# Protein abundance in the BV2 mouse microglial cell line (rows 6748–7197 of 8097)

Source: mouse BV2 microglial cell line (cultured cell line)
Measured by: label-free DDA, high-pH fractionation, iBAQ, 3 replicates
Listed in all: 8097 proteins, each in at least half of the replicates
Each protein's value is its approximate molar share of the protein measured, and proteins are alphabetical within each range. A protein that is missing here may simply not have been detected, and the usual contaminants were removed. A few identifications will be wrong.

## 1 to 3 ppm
Ago1
Arv1
Asb3
Bahd1
Btbd9
Ccl12
Cd302
Cdca5
Csf1
Csf2rb2
Cyth3
Dgke
Dop1b
Dtx3
Dvl3
Dync2i1
Efcab14
Epb41l3
Evl
Fgf1
Foxp1
Gk5
Gpr157
Gramd1a
Gramd4
Gzf1
Hps3
Inpp5k
Itpr1
Jun
Lin37
Lin52
Lrp12
Lrp8
Marchf6
Mdfic
Mis18a
Mpeg1
Myo1b
Ncor2
Neil1
Nek4
Ngrn
Nhej1
Nlrp3
Nsl1
Pde4a
Pigh
Pigo
Pld1
Ppp1r13l
Q3TTL0, Uncharacterized protein C3orf38 homolog
Q8K207, Uncharacterized protein C1orf21 homolog
Rangrf
Rasa2
Rb1
Rlim
Scamp5
Sema4a
Sh3bp2
Sin3b
Ska2
Slc36a4
Slc46a1
Slc6a17
Slc7a1
Slf1
Styx
Tbx15
Tfap4
Tlr9
Tmem101
Tns1
Tpcn2
Tubb3
Txndc16
Ube2q2
Ulbp1
Usp46
Vps13d
Zfand2a

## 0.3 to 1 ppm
Abca2
Abhd17a
Abi2
Abtb2
Acvrl1
Adipor1
Aggf1
Agtpbp1
Akirin2
Alkbh2
Amn1
Anapc10
Ang
Ang2
Ankrd12
Ankrd16
Ankrd40
Ankrd50
Antxr1
Aox2
Ap3b2
Arhgap35
Arid1b
Arl10
Arsk
Atf6
Atg10
Atp13a3
Atp8a2
Atxn1l
B4galt3
Banp
Bard1
Bbx
Bcar3
Bcl2
Bcl2l11
Bcl7a
Brca1
Brd1
Brpf1
Btbd1
C2cd5
Capn5
Ccnc
Cd276
Cd38
Cdh5
Cds1
Cenpk
Cenpm
Cenpo
Cfap410
Chml
Chst14
Clasrp
Clk4
Cluap1
Cmklr1
Cnnm4
Col12a1
Crlf2
Crtc3
Crybg1
Crybg3
Ctnnb1
Cytip
D2hgdh
Dcaf10
Dennd1c
Depdc5
Dffb
Dgkq
Dnai1
Dnajb9
Dnlz
Dock6
Dock9
Dop1a
Dtwd2
Dusp23
Dzip3
Ece1
Enpep
Ercc5
Ern1
Etnk1
F13a1
Faap100
Fads6
Fam168a
Fbxl19
Fbxo42
Fem1aa/Fem1al
Fhip1b
Fmod
Foxk2
Foxp4
Gan
Ggh
Gna12
Gon4l
Gstcd
Gtpbp6
H2-DMb1
Habp4
Haspin
Havcr2
Hcfc2
Hdac5
Hkdc1
Hltf
Hmbox1
Hmg20b
Hoga1
Hps4
Hspa1l
Iap
Ifit1
Ift140
Ift56
Ift88
Il10rb
Ing3
Iqsec2
Irf9
Itprip
Ivl
Jade3
Josd1
Kansl1
Kat6a
Kctd10
Kiaa0319l
Kif13a
Kifc3
Klhdc3
Klhl26
Lama2
Lats1
Llgl2
Lrp1b
Lrp2
Lrrc45
Lrrc8c
Lrrk2
Lsm11
Lysmd3
Macroh2a2
Manea
Map3k3
Mapre3
Mbtd1
Mcoln2
Med13
Melk
Metrnl
Mettl14
Mettl25
Mettl8
Mettl9
Mfsd14a
Miga2
Mnd1
Mpnd
Mtbp
Mtcl3
Mxi1
Myo16
Myo19
Nadsyn1
Napepld
Nbea
Ncam1
Ncoa2
Ncoa4
Ncoa6
Ncoa7
Ncor1
Nek1
Nfkbia
Nlrc4
Nprl3
Nsd1
Nthl1
Osgepl1
Otud3
Pan2
Pank1
Panx1
Parp16
Pask
Pbx2
Pced1b
Pcgf6
Pcnt
Pdcd7
Pdk2
Phf20
Phkg2
Pianp
Pias1
Pias2
Pibf1
Pigl
Plekha3
Plekha8
Plekhg5
Plekhh3
Pole
Pomt1
Pot1
Ppm1l
Ppp2r3c
Ppp2r5b
Ppp6r2
Prkab2
Prkg1
Prnp
Proser1
Prxl2b
Ptp4a1
Ptprs
Q149G0, UPF0561 protein C2orf68 homolog
Q3TEI4, Uncharacterized protein C15orf39 homolog
Q8R092, Protein C1orf43 homolog
Q9CR55, UPF0547 protein C16orf87 homolog
Q9D2X8, Uncharacterized protein C8orf76 homolog
Q9D9H8, Mitochondrial protein C2orf69 homolog
Rab28
Rab2b
Rad54l
Rad54l2
Rapgef2
Rapgef6
Rasa4
Rassf1
Rassf3
Rbms2
Rcan1
Rcn3
Rdh10
Rdh12
Recql
Repin1
Reps2
Rere
Rft1
Rgs14
Rhoq
Rigi
Rnf10
Rnf34
Rnf41
Rubcn
Rubcnl
Samd8
Sass6
Sat2
Sav1
Sbf2
Selenom
Septin4
Sgms1
Sgo1
Sgsh
Sh2d3c
Sh3rf1
Shprh
Siah1b/Siah1a
Ska1
Skil
Slc12a2
Slc1a4
Slc25a38
Slc25a42
Slc25a43
Slc35a1
Slc35d1
Slc39a3
Slc40a1
Slc7a7
Slit2
Smg6
Smurf1
Snap91
Snx13
Snx19
Sp2
Spata13
Spata2
Spred1
Spred2
Spryd3
Srf
Srrd
Ssbp2
St14
St3gal1
Sufu
Supt20h
Synj2
Taf1
Taf1d
Tanc2
Tapbpl
Tatdn2
Tbkbp1
Tbl1xr1
Tbxas1
Tcf12
Tgm2
Thnsl1
Tinf2
Tk2
Tlnrd1
Tm6sf1
Tmcc1
Tmco6
Tmem143
Tmem184b
Tmem185b
Tmem219
Tmem237
Tmem63a
Tnfrsf23
Tnfsf13
Tnip2
Tnrc6a
Tnrc6b
Togaram1
Tonsl
Tpbgl
Tpst1
Traf5
Trim12a
Trim36
Trim8
Ttc19
Tubgcp6
Tusc1
Tusc2
U2af1l4
Ube3b
Ubn2
Ung
Urm1
Usp32
Utp14b
Vezf1
Wdr90
Xpa
Yju2b
Zbed3
Zbtb18
Zc3h7b
Zdhhc14
Zdhhc7
Zhx1
Zhx3
Zmym3
Znf12
Znf318
Znf414
Znf516
Znf592
Znf865
Znrf1
Zzef1